Condensin-2 complex subunit H2 (NCAPH2) in Homo sapiens

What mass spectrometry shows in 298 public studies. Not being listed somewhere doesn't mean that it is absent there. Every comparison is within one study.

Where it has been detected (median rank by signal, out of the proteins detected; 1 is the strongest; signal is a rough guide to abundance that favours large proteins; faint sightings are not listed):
Burkitt lymphoma tumor [#300 of 4900 (1 study)]
pancreatic cancer cells [#470 of 4000 (1 study)]
umbilical cord blood [#780 of 2200 (1 study)]
Mast97 cells [#2000 of 8700 (1 study)]
MAST109 cells [#2000 of 8700 (1 study)]
SK-MEL-28 cells [#2300 of 11000 (1 study)]
Merkel cell carcinoma xenograft tumor (Homo sapiens with Mus musculus) [#2600 of 11000 (1 study)]
cultured breast cell line [#2100 of 6900 (1 study)]
decidua [#1100 of 1900 (1 study)]
NALM-6 cells [#2400 of 8100 (1 study)]
KCNR cells [#2600 of 8700 (1 study)]
Ewing sarcoma cells [#2400 of 7300 (1 study)]
IMR-90 cells [#2500 of 7500 (1 study)]
blastocyst [#2300 of 5800 (1 study)]
OPM-2 cells [#2700 of 8100 (1 study)]
HEK293 Flp-In cells [#2800 of 8400 (1 study)]
Flp-In 293 cells [#2700 of 7700 (1 study)]
SEM cells [#2800 of 8100 (1 study)]
RC-K8 cells [#2800 of 7800 (1 study)]
D283 Med cells [#3200 of 9600 (1 study)]
SUM159PT cells [#2700 of 6800 (2 studies, 2100 to 3400)]
SNU-C5 cells (Homo sapiens with Escherichia coli) [#3200 of 9100 (1 study)]
MOLT-4 cells [#2500 of 5600 (2 studies, 2100 to 2800)]
A673 cells [#2600 of 6300 (1 study)]
Caco-2 cells [#2800 of 7100 (2 studies, 1100 to 4500)]
hCMEC/D3 cells [#2500 of 5500 (2 studies, 700 to 4300)]
Jurkat cells [#3000 of 7500 (9 studies, middle half 2800 to 3600)]
HCT-15 cells [#2500 of 5400 (1 study)]
SNU-C5 cells [#3100 of 8000 (1 study)]
LP-1 cells [#3100 of 8100 (1 study)]
1321N1 cells [#3700 of 11000 (1 study)]
SK-MEL-239 cells [#2500 of 4700 (1 study)]
MM.1S cells [#3000 of 6900 (4 studies, 2700 to 4300)]
HFFF-TERT fibroblasts (Homo sapiens with human cytomegalovirus) [#2800 of 5800 (1 study)]
MEL202 R625G-DEG cells [#3300 of 7900 (1 study)]
22Rv1 cells [#3200 of 7300 (1 study)]
lymphoma cell lines [#3600 of 9100 (1 study)]
LM2 cells [#3300 of 7400 (1 study)]
HMC3 cells [#3400 of 8100 (2 studies, 3200 to 3700)]
A549-ACE2 cells (Homo sapiens with Severe acute respiratory syndrome-related coronavirus) [#2900 of 5700 (1 study)]
LX-2 cells [#3300 of 7300 (2 studies, 2900 to 3800)]
T-ALL cells [#3300 of 7500 (1 study)]
RKO cells [#3300 of 7100 (4 studies, 2200 to 4800)]
SK-N-BE(2) cells [#3200 of 6600 (2 studies, 3100 to 3300)]
A549-ACE2 cells [#2900 of 5400 (2 studies, 2500 to 3300)]
HL-60 cells [#3100 of 5600 (2 studies, 2800 to 3300)]
Flp-In T-REx 293 cells [#3800 of 8300 (1 study)]
A549-ACE2 cells (Homo sapiens with Severe acute respiratory syndrome coronavirus 2) [#3100 of 5400 (2 studies, 2600 to 3600)]
HEK293T cells [#3400 of 6400 (21 studies, middle half 3000 to 3700)]
ovarian clear cell carcinoma cells [#3300 of 6100 (1 study)]
OCI-AML3 cells [#3100 of 5200 (2 studies, 2300 to 3800)]
1BR3-hTERT cells [#3700 of 7400 (1 study)]
A375 cells [#3600 of 7000 (4 studies, 2400 to 4400)]
HAP1 cells [#3600 of 7100 (10 studies, middle half 3100 to 4100)]
TEX cells [#3500 of 6800 (1 study)]
embryoid bodies [#3700 of 7200 (1 study)]
KBM-7 cells [#3800 of 7500 (1 study)]
QBI-293 cells [#3700 of 7000 (1 study)]
AC16 cells [#3600 of 6500 (2 studies, 3500 to 3700)]
cancer-associated fibroblasts [#3600 of 6400 (1 study)]
THP-1 cells [#3500 of 6200 (6 studies, 3200 to 4400)]
HT-1080 cells [#4100 of 8500 (2 studies, 3100 to 5100)]
SK-N-BE(2) cells (Homo sapiens with Human alphaherpesvirus 3) [#3300 of 5600 (1 study)]
MFM223 and MDA-MB-231 cells [#3700 of 6900 (1 study)]
A2780 cells [#3900 of 7600 (2 studies, 3800 to 4000)]
HEK293 cells [#3800 of 7200 (23 studies, middle half 3300 to 4500)]
U1 cells (Homo sapiens with Human immunodeficiency virus 1) [#3600 of 6400 (1 study)]
HaCaT cells [#4100 of 8400 (3 studies, 4100 to 5100)]
cervical squamous cell carcinoma cells [#3600 of 6300 (1 study)]
MelJuSo cells [#3700 of 6700 (1 study)]
COR-L24 cells [#4200 of 8500 (1 study)]
Ramos cells [#3800 of 6800 (1 study)]
U2OS cells [#4000 of 7600 (7 studies, 2600 to 6400)]
LS180 cells [#4800 of 11000 (1 study)]
RS4;11 cells [#3500 of 5800 (1 study)]
cancer cell lines [#3900 of 6900 (2 studies, 3400 to 4400)]
Panc 10.05 cells [#3400 of 5500 (1 study)]
HepG2 cells [#3900 of 7200 (2 studies, 1800 to 6100)]
HUVEC-CS cells [#3600 of 5900 (1 study)]
T24 cells [#4100 of 7700 (2 studies, 3100 to 5100)]
SU.86.86 cells [#4200 of 7900 (1 study)]
LNCaP AI cells [#3900 of 6700 (1 study)]
PNT1A cells [#3400 of 5300 (1 study)]
A431 cells [#4200 of 8000 (2 studies, 3400 to 5100)]
T cells [#3500 of 5400 (1 study)]
A549 cells [#4300 of 8000 (5 studies, 3500 to 5500)]
2-cell embryo [#3700 of 6100 (1 study)]
T-REx-293 cells [#4500 of 8900 (1 study)]
THP-1 cells (Homo sapiens with Semliki Forest virus) [#3400 of 4900 (1 study)]
melanoma cells [#4200 of 7400 (1 study)]
RPMI 8226 cells [#3400 of 4900 (1 study)]
U-937 cells [#3900 of 6400 (3 studies, 3600 to 4000)]
Ishikawa cells [#4000 of 6800 (1 study)]
fibroblasts (Homo sapiens with Murine respirovirus) [#4200 of 7300 (1 study)]
K562 cells [#4200 of 7500 (10 studies, middle half 3300 to 4600)]
fibroblasts [#4200 of 7500 (2 studies, 4200 to 4300)]
CD8+ CAR-T cells [#3900 of 6400 (1 study)]
NCI-H929 cells [#4600 of 8500 (1 study)]
MDA-MB-468 cells [#4700 of 8800 (2 studies, 4600 to 4700)]
prostate cancer cells [#4900 of 9600 (1 study)]
SH-SY5Y cells [#4500 of 8000 (10 studies, middle half 3400 to 5000)]
MDA-MB-231 cells [#4100 of 6700 (6 studies, 1900 to 5900)]
AsPC-1 cells [#4100 of 6700 (1 study)]
TIG-3 cells [#4100 of 6700 (1 study)]
K029A cells [#4100 of 6600 (1 study)]
mammary xenograft tumor (Homo sapiens with Mus musculus) [#4500 of 8100 (1 study)]
BLM cells [#4400 of 7700 (1 study)]
PANC-1 cells [#4500 of 7800 (3 studies, 3100 to 4700)]
DAOY cells [#4200 of 7000 (1 study)]
AML cells [#3800 of 5700 (1 study)]
BE(2)-C cells [#4400 of 7400 (1 study)]
HaCaT cells (Homo sapiens with Human alphaherpesvirus 1) [#4100 of 6600 (1 study)]
A375R cells [#3800 of 5600 (1 study)]
CD4+ T cells [#4500 of 7700 (2 studies, 4200 to 4800)]
SaOS-2 cells [#4300 of 7000 (1 study)]
HCT116 cells [#4600 of 8100 (8 studies, middle half 3900 to 4900)]
cultured cancer cells [#4700 of 8300 (1 study)]
SKOV3-IP1 cells [#4100 of 6300 (1 study)]
HT-29 cells [#4700 of 8300 (2 studies, 3300 to 6200)]
induced pluripotent stem cells [#4600 of 7900 (6 studies, 3500 to 5500)]
Caco-2 cells (Homo sapiens with Severe acute respiratory syndrome coronavirus 2) [#4500 of 7400 (1 study)]
mesenchymal stem cells [#4100 of 6300 (1 study)]
SW480 cells [#4600 of 7900 (5 studies, 3600 to 5000)]
293T cells (Homo sapiens with Severe acute respiratory syndrome coronavirus 2) [#4500 of 7600 (1 study)]
H460 cells [#4200 of 6500 (1 study)]
NCI-H2030 cells [#4700 of 7900 (1 study)]
NB4 cells [#4100 of 6000 (1 study)]
SK-MEL-147 cells [#4700 of 8000 (1 study)]
Calu-3 cells [#4500 of 7400 (1 study)]
HMy2.C1R cells [#4600 of 7700 (1 study)]
MV4-11 cells [#4500 of 7400 (3 studies, 4400 to 5500)]
Huh7 cells [#4600 of 7500 (6 studies, 3100 to 5500)]
SK-MEL-2 cells [#4300 of 6600 (1 study)]
293T cells [#4600 of 7600 (1 study)]
Huh7 cells (Homo sapiens with Severe acute respiratory syndrome coronavirus 2) [#4600 of 7600 (1 study)]
DLD-1 cells [#5100 of 8900 (3 studies, 1700 to 5400)]
H441 cells [#4700 of 7700 (2 studies, 4500 to 5000)]
BT-549 cells [#4600 of 7200 (2 studies, 4200 to 4900)]
Calu-3 cells (Homo sapiens with Severe acute respiratory syndrome coronavirus 2) [#4600 of 7400 (1 study)]
LPS141 cells [#4900 of 8200 (1 study)]
NCI-H1975 cells [#4800 of 7900 (1 study)]
T47D cells [#4500 of 6900 (1 study)]
A-498 cells [#4700 of 7400 (1 study)]
BT-20 cells [#4900 of 8100 (1 study)]
GAMG cells [#4800 of 7400 (1 study)]
SW620 cells [#5000 of 7900 (1 study)]
NCI-H660 cells [#5400 of 9500 (1 study)]
neural progenitor cells [#4800 of 7500 (2 studies, 4800 to 4900)]
hESC-derived organoids [#4800 of 7200 (1 study)]
glioma stem cells [#5200 of 8500 (2 studies, 4500 to 5900)]
LS1034 cells [#5000 of 7900 (1 study)]
PC-3 cells [#4800 of 7000 (2 studies, 4300 to 5300)]
MCF-7 cells [#5100 of 7900 (6 studies, 4700 to 5500)]
medulloblastoma [#4900 of 7200 (1 study)]
JJN-3 cells [#5300 of 8400 (1 study)]
foreskin fibroblasts [#4900 of 7200 (1 study)]
iPSC-derived cardiomyocytes [#5400 of 8600 (2 studies, 3800 to 7000)]
glioblastoma cells [#5400 of 8700 (2 studies, 3900 to 7000)]
MEG-01 cells [#5100 of 7400 (1 study)]
OV81.2 cells [#5000 of 7200 (1 study)]
KYSE-270 cells [#5400 of 8300 (1 study)]
trophectoderm-like cells [#5600 of 8600 (1 study)]
embryonic stem cells [#5800 of 9000 (3 studies, 4800 to 5800)]
A549 cells (Homo sapiens with Influenza A virus) [#5700 of 8800 (2 studies, 5700 to 5800)]
cardiac endothelial cells [#5800 of 8400 (1 study)]
MIA PaCa-2 cells [#5900 of 8600 (1 study)]
LNCaP cells [#6000 of 8800 (1 study)]

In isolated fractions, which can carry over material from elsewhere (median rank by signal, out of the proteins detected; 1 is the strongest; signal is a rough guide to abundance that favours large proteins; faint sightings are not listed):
HEK293F cells, nucleus [#1200 of 5100 (1 study)]
fibroblasts, nucleus (Homo sapiens with Murine respirovirus) [#1400 of 6600 (1 study)]
fibroblasts, nucleus [#1500 of 6600 (1 study)]
IMR-90 cells, insoluble fraction [#1700 of 7300 (1 study)]

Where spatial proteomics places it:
nucleus [U2OS cells, NCI-H1975 cells, NCI-H2009 cells, NCI-H727 cells, Flp-In 293 cells, HEK293 cells]
nucleosol [HCC827 cells, MCF7 cells, NCI-H322 cells]

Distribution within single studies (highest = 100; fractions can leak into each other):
bone cancer cell lines 100, endometrium cancer cell lines 77, esophagus cancer cell lines 64, urinary tract cancer cells 60, down to pleura cancer cell lines 25
induced pluripotent stem cells 100, embryoid bodies 95, foreskin fibroblasts 53
COR-L24 cells 100, SU.86.86 cells 92, KYSE-270 cells 39, TT cells 32
Jurkat cells 100, HEK293T cells 71, CAL-33 cells 61, SK-N-AS cells 26
GIN8 cells 100
fractions of HEK293T cells: whole 100, microsomes 80, REEP5-positive ER membrane vesicles 43

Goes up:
primary B cells isolated from human peripheral blood and cultured; EBV infection (4 days) vs uninfected: 4.9× (n=3)
primary B cells isolated from human peripheral blood and cultured; EBV infection (7 days) vs uninfected: 5.1× (n=3)
primary B cells isolated from human peripheral blood and cultured; EBV infection (14 days) vs uninfected: 4.2× (n=3)
primary B cells isolated from human peripheral blood and cultured; EBV infection (28 days) vs uninfected: 3.6× (n=3)
chromatin fraction of human BLaER1 cells; ML-792 (SUMOi) vs DMSO, 24 h after induction: 3.9× (n=3)
crude chromatin fraction of human HEK293 cells; heat shock vs control: 2.2× (n=3)
crude chromatin fraction of human HEK293 cells; heat shock followed by recovery vs control: 1.6× (n=3)
human HFF-1 foreskin fibroblasts; HCMV infection (72 h) vs mock, in ZAP knockout cells: quantified only in KO HCMV 72h (n=4)
human hTERT-RPE-1 cells synchronised with palbociclib; 15 h (M/early G1) vs 0 h after release from palbociclib arrest: 1.3× (n=2)
H9 human embryonic stem cells differentiating into induced neurons by NGN2 induction; day 1 vs day 0 of neuronal differentiation: 1.4× (n=2)
H9 human embryonic stem cells differentiating into induced neurons by NGN2 induction; day 2 vs day 0 of neuronal differentiation: 1.4× (n=2)
H9 human embryonic stem cells differentiating into induced neurons by NGN2 induction; day 6 vs day 0 of neuronal differentiation: 1.3× (n=2)
human induced pluripotent stem cells 201B7 vs human dermal fibroblasts HDF1388 in culture; iPSC 201B7 vs parental dermal fibroblasts: quantified only in iPSC (n=3)
human LM3 hepatocellular carcinoma cells; MALAT1 knockdown vs negative control: 3.8× (n=3)
early-stage non-small cell lung cancer tumours; squamous cell carcinoma vs adenocarcinoma: 1.3× (n=32)
early-stage non-small cell lung cancer tumours; large cell carcinoma vs adenocarcinoma: 1.4× (n=22)
early-stage non-small cell lung cancer tumours; large cell neuroendocrine carcinoma vs adenocarcinoma: 2× (n=10)
human MDA-MB-231 breast cancer cells; actinomycin D (18 h) vs untreated: 1.8× (n=5)
human MDA-MB-231 breast cancer cells; CX-5461 (18 h) vs untreated: 1.6× (n=5)
human MIA PaCa-2 pancreatic cancer cells; hydroxychloroquine vs water control: quantified only in HCQ (n=3)
human OV231 ovarian cancer cells; wheldone (1 µM, 24 h) vs DMSO: 1.9× (n=3)
human PaTu-8902 pancreatic cancer cells; 500 nM brequinar (7 days) vs DMSO: 1.4× (n=3)
human PaTu-8902 pancreatic cancer cells; 5 uM brequinar (7 days) vs DMSO: 1.6× (n=3)
human PaTu-8988T pancreatic cancer cells; 5 uM brequinar (24 h) vs DMSO: 1.3× (n=3)
laser-microdissected cells from formalin-fixed prostate tissue of a patient with signet ring cell carcinoma; signet ring carcinoma cells vs non-cancerous epithelial cells: quantified only in signet ring cells (n=3)
human induced pluripotent stem cell-derived retinal pigment epithelium monolayers; 12 h after enzymatic dissociation vs undissociated monolayer: 1.6× (n=3)
human induced pluripotent stem cell-derived retinal pigment epithelium monolayers; 48 h after enzymatic dissociation vs undissociated monolayer: 1.7× (n=3)
PMA-differentiated human THP-1 macrophages; MVA infection with cytosine arabinoside (12 h) vs mock-infected (12 h): 1.3× (n=2)
human U251 glioblastoma cells; 10 µM L41 (72 h) vs untreated: 1.5× (n=3)
human U251 glioblastoma cells; 10 µM ALGERNON (72 h) vs untreated: 1.7× (n=3)
human U-2 OS osteosarcoma cells; CPSF6 knockdown vs non-silencing control, both at 32 °C: 1.5× (n=4)

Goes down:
human 1BR3-hTERT immortalized fibroblasts; 6 Gy irradiation (48 h) vs untreated, in PBRM1 knockout cells: 3.3× (n=2)
human A375 melanoma cells; riboflavin-deficient vs 1 µM riboflavin medium, 144 h: 1.6× (n=5)
human A431 epidermoid carcinoma cells; gefitinib (48 h) vs untreated, both with control siRNA: 1.3× (n=3)
human A673 Ewing sarcoma cells with doxycycline-inducible EWSR1-FLI1 shRNA; doxycycline-induced EWSR1-FLI1 knockdown vs untreated: 1.7× (n=3)
differentiated polarized monolayers of human ARPE-19 cells; LPS (24 h) vs untreated: 1.5× (n=3)
10-week cortical organoids differentiated from human induced pluripotent stem cells vs human induced pluripotent stem cells (UCLiOO017-A-1 line); cortical organoids (IDMA medium) vs undifferentiated iPSCs: quantified only in iPSC (n=3)
patient-derived GNS166 glioma stem cells cultured as adherent neural stem cell cultures; 5 µM FRB44 vs untreated: 3.1× (n=4)
patient-derived GNS166 glioma stem cells cultured as adherent neural stem cell cultures; 5 µM FRB56 vs untreated: 3.3× (n=4)
human GSC456 glioblastoma stem cells; YRDC knockdown vs control knockdown, both in high threonine medium: 1.4× (n=4)
human HCC827 lung adenocarcinoma cells; gefitinib-resistant HCC827/GR vs parental HCC827: quantified only in HCC827 parental (n=3)
human HMC3 microglial cells; narciclasine (24 h) vs DMSO: 2.2× (n=3)
human HMC3 microglial cells; Torin2 (24 h) vs DMSO: 1.7× (n=3)
human Huh7.5 hepatoma cells transduced with lentivirus; Zika virus infection vs mock, in empty-vector control cells: 2.7× (n=4)
human Huh7.5 hepatoma cells transduced with lentivirus; dengue virus 2 infection vs mock, in empty-vector control cells: 2.4× (n=5)
NP-40-insoluble fraction of human IMR90 lung fibroblasts; replicative senescent vs proliferative: 2.8× (n=4)
NP-40-insoluble fraction of human IMR90 lung fibroblasts; replicative senescent vs proliferative, both ATP-supplemented: 3.1× (n=4)
NP-40-soluble fraction of human IMR90 lung fibroblasts; replicative senescent vs proliferative: 3× (n=4)
NP-40-soluble fraction of human IMR90 lung fibroblasts; replicative senescent vs proliferative, both ATP-supplemented: 3.5× (n=4)
total lysate of human IMR90 lung fibroblasts; replicative senescent vs proliferative: 2.6× (n=4)
proliferative early-passage human IMR90 lung fibroblasts; Inflachromene (5 days) vs untreated: quantified only in untreated (n=3)
proliferative early-passage human IMR90 lung fibroblasts; DMAG-17 (3 days) vs untreated: 3.7× (n=3)
proliferative early-passage human IMR90 lung fibroblasts; hydrogen peroxide (2 h, lysed 24 h later) vs untreated: 1.9× (n=3)
human IMR90 lung fibroblasts; replicative senescence vs proliferative cells: 1.9× (n=4)
human IMR90 lung fibroblasts; replicative senescence vs proliferative: 1.5× (n=4)
human IMR90 lung fibroblasts; replicative senescence vs proliferative, both treated with 8 uM Bortezomib for 4 h: 1.6× (n=4)
human hiPSC-derived Ngn2-induced neurons vs human hiPSCs; Ngn2-induced neurons (18 days) vs hiPSCs: 2.4× (n=2)
human iPSC-derived cells carrying doxycycline-inducible NGN2, cultured feeder-free; day 14 of neuronal induction vs undifferentiated iPSCs: 3× (n=3)
human iPSC-derived cardiomyocytes; day 60 vs day 5 of maturation, wild type: quantified only in WT day 5 (n=3)
human iPSC-derived cardiomyocytes; day 60 vs day 5 of maturation, cTnC D65A mutant: quantified only in D65A day 5 (n=3)
human induced pluripotent stem cells differentiated into keratinocytes in culture; day 17 of differentiation vs day 0: 2.3× (n=5)
human KOLF2.1J iPSCs differentiated into neurons in culture; day 7 of neuronal differentiation vs undifferentiated iPSCs: 2.5× (n=5)
human KOLF2.1J iPSCs differentiated into neurons in culture; day 21 of neuronal differentiation vs undifferentiated iPSCs: 2.2× (n=5)
human Ff-I01 iPSCs differentiated into hepatocyte-like cells in 2D culture; day 4 of differentiation vs day 0 iPSCs: 1.8× (n=2)
human Ff-I01 iPSCs differentiated into hepatocyte-like cells in 2D culture; day 7 of differentiation vs day 0 iPSCs: 2.1× (n=3)
human Ff-I01 iPSCs differentiated into hepatocyte-like cells in 2D culture; day 9 of differentiation vs day 0 iPSCs: 2.2× (n=3)
human Ff-I01 iPSCs differentiated into hepatocyte-like cells in 2D culture; day 11 of differentiation vs day 0 iPSCs: 2.5× (n=3); this study has 3 more such comparisons
NP-40-soluble proteins of human K562 cells; heat shock (0 h recovery) vs mock shock: 1.3× (n=3)
immortalized human KM155C25 skeletal muscle satellite cells; differentiation day 1 (24 h) vs proliferating myoblasts (day -1): 1.5× (n=3)
immortalized human KM155C25 skeletal muscle satellite cells; differentiation day 2 (48 h) vs proliferating myoblasts (day -1): 1.8× (n=3)
immortalized human KM155C25 skeletal muscle satellite cells; differentiation day 3 (72 h) vs proliferating myoblasts (day -1): 1.8× (n=3)
immortalized human KM155C25 skeletal muscle satellite cells; differentiation day 4 (96 h) vs proliferating myoblasts (day -1): 1.8× (n=3)
human LNCaP cells grown in charcoal-stripped serum medium; 10 nM R1881 vs ethanol vehicle: quantified only in vehicle (n=3)
human LNCaP cells; compound T (48 h) vs DMSO: 1.7× (n=3)
human MDA-MB-231 breast cancer cells; palbociclib (7 days) vs DMSO, in serum-containing medium: 2.6× (n=2)
human MDA-MB-231 breast cancer cells; palbociclib (7 days) vs DMSO, serum-free medium for the last 24 h: 2.3× (n=3)
Mel-167 circulating melanoma tumor cell line with doxycycline-inducible CTTN shRNA; doxycycline-induced CTTN knockdown vs uninduced: 1.9× (n=3)
human MHH-ES-1 Ewing sarcoma cells with doxycycline-inducible EWSR1-FLI1 shRNA; doxycycline-induced EWSR1-FLI1 knockdown vs untreated: 2.7× (n=3)
human MM.1S multiple myeloma cells; palbociclib (24 h) vs DMSO: 1.6× (n=2)
human MM.1S multiple myeloma cells; YKL-06-102 (24 h) vs DMSO: 1.5× (n=2)
human MOLM-14 acute myeloid leukemia cells; 100 nM crenolanib vs DMSO control: 1.3× (n=3)
human MOLM-14 acute myeloid leukemia cells; crenolanib plus HPI-1 combination vs DMSO control: 1.4× (n=3)
human OMM2.5 uveal melanoma cells expressing Cas9 with a doxycycline-inducible CDS2 sgRNA; doxycycline-induced CDS2 knockout vs DMSO vehicle: 1.7× (n=3)
human PANC-1 pancreatic cancer cells; RMC-7977 (168 h) vs DMSO: 1.7× (n=3)
human PC3 cells; compound T (48 h) vs DMSO: 4.2× (n=3)
human PC-3 prostate cancer cells; β-boswellic acid (50 µM, 48 h) vs untreated: 2.2× (n=3)
human SH-SY5Y neuroblastoma cells; retinoic acid then retinoic acid plus TPA in 10% FBS for 6 days vs undifferentiated: 2.1× (n=3)
human SH-SY5Y neuroblastoma cells; differentiation for 10 days vs undifferentiated, wild type: 5.9× (n=3)
human SW1222 colorectal cancer cells; hypoxia vs normoxia, both at pH 6.4: 1.9× (n=3)
human SW1222 colorectal cancer cells; acidic pH 6.4 vs pH 7.4, both in hypoxia: 1.6× (n=3)
human U-2 OS osteosarcoma cells; 39 °C vs 37 °C in non-silencing control cells: quantified only in control 37 °C (n=4)
chromatin fraction of human U2OS cells; H2O2 (60 min) vs untreated: 1.6× (n=4)

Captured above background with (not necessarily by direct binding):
pull-downs from the nuclear fraction of DSP-crosslinked human HEK293-F cells; anti-CCT3 IP vs mock IgG IP, nuclear fraction: quantified only in nucleus CCT3 (n=4)
BioID2 streptavidin pull-downs from human HEK293T cells; BioID2-LRRK2 pull-down vs BioID2 tag alone: 10× (n=9)
ChIP pull-downs of crosslinked chromatin from human Jurkat cells; MYB ChIP vs IgG ChIP, both dTAG-treated: 2.8× (n=4)
anti-GFP pull-downs from human MDA-MB-231 breast cancer cells stably expressing GFP or GFP-PRICKLE1; GFP-PRICKLE1 pull-down vs GFP alone: quantified only in GFP-PRICKLE1 (n=2)

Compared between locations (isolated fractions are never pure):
Homo sapiens; fibroblasts vs iPSCs: 1.8× lower (n=3)
Homo sapiens HEK293F cells; nuclear fraction vs cytoplasmic fraction: 8.3× higher (n=4)
human HEK293T cells expressing cleavable epitope-tagged SEC61b; microsomes vs cell lysate: 1.3× lower (n=3)

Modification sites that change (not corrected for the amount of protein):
S208 phosphorylation (Q6IBW4): human RPE-1 retinal pigment epithelial cells; DYRK1A(WT)-SFB overexpression vs parental: 2.1× lower (n=4)
S208 phosphorylation (Q6IBW4): human RPE-1 retinal pigment epithelial cells; kinase-dead DYRK1A(K188R)-SFB vs wild-type DYRK1A-SFB overexpression: 1.9× higher (n=4)
S282 phosphorylation (Q6IBW4): human Jurkat T cells; activation for 6 h vs unstimulated: 5.7× higher (n=3)
S284 phosphorylation (Q6IBW4): human pancreatic ductal adenocarcinoma cells; copanlisib plus subasumstat (24 h) vs vehicle control (24 h): 1.5× lower (n=3)
S284 phosphorylation (Q6IBW4): human retinal pigment epithelial cells; okadaic acid vs untreated: 1.4× lower (n=3)
S284 phosphorylation (Q6IBW4): human RPE-1 retinal pigment epithelial cells; DYRK1A(WT)-SFB overexpression vs parental: 2.7× lower (n=4)
S284 phosphorylation (Q6IBW4): human RPE-1 retinal pigment epithelial cells; kinase-dead DYRK1A(K188R)-SFB vs wild-type DYRK1A-SFB overexpression: 2.4× higher (n=4)
S284 phosphorylation (Q6IBW4): human U251 glioblastoma cells; 10 µM L41 (72 h) vs untreated: 1.7× higher (n=4)
S284 phosphorylation (Q6IBW4): human U251 glioblastoma cells; 10 µM ALGERNON (72 h) vs untreated: 1.5× higher (n=4)
S284 phosphorylation (Q6IBW4): orthotopic xenograft tumours of human HPAF-II pancreatic cancer cells in NSG mice; ETC-159 (56 h) vs vehicle: 2.8× lower (n=5)